## MDFIC, MyoD family inhibitor domain-containing protein in Homo sapiens

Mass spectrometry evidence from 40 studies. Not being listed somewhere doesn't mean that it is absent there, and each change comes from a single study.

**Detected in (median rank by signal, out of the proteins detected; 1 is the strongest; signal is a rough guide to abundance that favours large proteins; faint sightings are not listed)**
  A549-ACE2 cells (Homo sapiens with Severe acute respiratory syndrome-related coronavirus)  rank 380 of 5700 (1 study)
  skin fibroblasts  rank 3000 of 7300 (2 studies, 2500 to 3500)
  Kasumi-1 cells  rank 1900 of 3000 (1 study)
  dermal fibroblasts  rank 3000 of 5800 (3 studies, 1900 to 3700)
  valve interstitial cells  rank 3700 of 7600 (1 study)
  Ewing sarcoma cells  rank 4000 of 7300 (1 study)
  SUM159PT cells  rank 3500 of 5500 (1 study)
  Huh7 cells  rank 5000 of 9100 (2 studies, 3400 to 6500)
  articular chondrocytes  rank 4500 of 7200 (1 study)
  CD4+ T cells  rank 4700 of 7700 (1 study)
  fibroblasts  rank 4500 of 6800 (1 study)
  foreskin fibroblasts  rank 5400 of 9000 (1 study)
  IMR-90 cells  rank 5000 of 7500 (1 study)
  SK-MEL-28 cells  rank 6600 of 11000 (1 study)
  HEK293 cells  rank 7500 of 11000 (1 study)

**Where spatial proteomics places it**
  plasma membrane  NCI-H322 cells, U251 cells, HEK293 cells, SGBS adipocytes

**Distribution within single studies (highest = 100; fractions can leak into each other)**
  BT-549 cells 100, HCC70 cells 55, HCC1954 cells 43, HCC1569 cells 37, down to LCC2 cells 11
  BT-20 cells 100, SUM149PT cells 60, HCC1143 cells 27, CAL-51 cells 27, down to MCF7 cells 7
  ALL-SIL cells 100, CCRF-CEM cells 32, COG-LL-355h cells 20, RCH-ACV cells 15, down to MN-60 cells 4

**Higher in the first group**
  AOX expression in COX6B1 knockout vs COX6B1 knockout, in human HEK293 cells: 1.6x (n=3)
  MG132 vs DMSO in complete medium, in human HEK293T cells: 1.9x (n=4)
  MG132 vs DMSO in cysteine-free medium, in human HEK293T cells: 1.8x (n=4)
  day 17 of differentiation vs day 0, in human induced pluripotent stem cells differentiated into keratinocytes in culture: quantified only in Day 17 (n=5)
  passage 0 vs day 17 of differentiation, in human induced pluripotent stem cells differentiated into keratinocytes in culture: 1.8x (n=5)
  erdafitinib-resistant vs parental, in human JMSU1 bladder cancer cells: 4.6x (n=3)
  DOT1L inhibitor plus EZH2 inhibitor vs DMSO, in human OCI-Ly18 diffuse large B cell lymphoma cells: 1.7x (n=4)
  temozolomide for 6 days vs untreated, in human U251 glioblastoma cells under continuous temozolomide treatment: 1.6x (n=5)
  TBXT-inhibiting DARPin D4 vs control DARPin E3_5, both with non-targeting sgRNA, in human UM-Chor1 chordoma cells expressing Cas9: 1.8x (n=3)

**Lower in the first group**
  DZNep vs vehicle, SARS-CoV infected, in human A549-ACE2 cells: 3.1x (n=4)
  100 µM vemurafenib vs DMSO control (1 h), in cultured human dermal microvascular endothelial cells from foreskin: 1.4x (n=3)
  COX6B1 knockout vs wild type, in human HEK293 cells: 1.6x (n=3)
  hypoxia (1% O2, 1 week) vs normoxia (21% O2), in human HEK293 wild-type cells: 1.8x (n=3)
  MLN4924 vs DMSO in complete medium, in human HEK293T cells: 2x (n=4)
  replicative senescent vs proliferative, both ATP-supplemented, in NP-40-insoluble fraction of human IMR90 lung fibroblasts: 1.5x (n=4)
  serum starvation (0.01% FBS, 1 day) vs complete medium, in proliferative early-passage human IMR90 lung fibroblasts: 2x (n=3)
  Ngn2-induced neurons (18 days) vs hiPSCs, in human hiPSC-derived Ngn2-induced neurons vs human hiPSCs: 3x (n=2)
  iPSC 201B7 vs parental dermal fibroblasts, in human induced pluripotent stem cells 201B7 vs human dermal fibroblasts HDF1388 in culture: quantified only in Fibroblasts (n=3)
  WEHI-092 (10 µM, 24 h) vs DMSO, in human MDA-MB-231 breast cancer cells: 1.9x (n=5)
  WEHI-092 (6 h) vs DMSO, in human MDA-MB-231 breast cancer cells: 2.3x (n=5)
  WEHI-092 (24 h) vs DMSO, in human MDA-MB-231 breast cancer cells: 1.9x (n=5)
  10 µM TBBPA vs DMSO (4 days), in in vitro differentiated human SGBS adipocytes: 1.7x (n=4)
  10 µM TBBPA vs DMSO (8 days), in in vitro differentiated human SGBS adipocytes: 2.6x (n=4)
  10 µM TCBPA vs DMSO (8 days), in in vitro differentiated human SGBS adipocytes: 2.6x (n=4)

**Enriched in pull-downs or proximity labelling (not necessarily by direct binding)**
  biotin vs no biotin in MyrPalm-BirA* cells, in streptavidin pull-downs from sucrose-gradient fractions of human cells expressing MyrPalm-BirA*: quantified only in MyrPalm plus biotin (n=3)
  MyrPalm-BirA* with biotin vs non-targeted BirA*, in streptavidin pull-downs from sucrose-gradient fractions of human cells expressing MyrPalm-BirA* vs streptavidin pull-downs from sucrose-gradient fractions of human cells expressing BirA*: quantified only in MyrPalm plus biotin (n=2)
  alk-16 labelling vs DMSO, both hydroxylamine eluted, in click chemistry streptavidin pull-downs (hydroxylamine eluted) from human HEK293T cells: quantified only in alk-16 (n=3)
  galectin-9 IP vs isotype IgG IP, in anti-galectin-9 immunoprecipitates from human monocyte-derived dendritic cells vs anti-IgG isotype control immunoprecipitates from human monocyte-derived dendritic cells: quantified only in Gal9 IP (n=3)

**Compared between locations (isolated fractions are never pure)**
  membrane/organelle fraction vs cytosol, resting cells, in Homo sapiens CD4+ T cells: 3.6x higher (n=3)

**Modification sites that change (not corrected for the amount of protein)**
  S124 phosphorylation (Q9P1T7): 10% serum (10 min) vs untreated, in human HaCaT cells: 5.7x higher (n=4)
  S124 phosphorylation (Q9P1T7): 10% serum (10 min) vs untreated, in human ML-1 cells: 1.5x higher (n=4)
  S124 phosphorylation (Q9P1T7): USP7 inhibitor (2 h) vs untreated, in human retinal pigment epithelial cells: 1.5x higher (n=3)
  S140 phosphorylation (Q9P1T7): 10% serum (10 min) vs untreated, in human ML-1 cells: 1.7x higher (n=4)
  S143 phosphorylation (Q9P1T7): monkeypox virus infection (24 h) vs mock, in human foreskin fibroblast HFF-1 cells: 1.7x lower (n=5)
  S146 phosphorylation (Q9P1T7): monkeypox virus infection (24 h) vs mock, in human foreskin fibroblast HFF-1 cells: 3.9x lower (n=5)
  S146 phosphorylation (Q9P1T7): 10% serum (10 min) vs untreated, in human ML-1 cells: 12x higher (n=4)